# PBANKA_1118600 – cell division cycle protein 48 homologue, putative, Plasmodium berghei

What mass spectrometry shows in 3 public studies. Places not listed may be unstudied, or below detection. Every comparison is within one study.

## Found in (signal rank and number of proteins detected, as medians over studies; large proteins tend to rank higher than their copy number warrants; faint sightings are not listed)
• zygotes	no. 45 of 1200 (1 study)
• schizonts	no. 110 of 1800 (1 study)
• salivary gland (Anopheles gambiae with Plasmodium berghei)	no. 1400 of 3000 (1 study)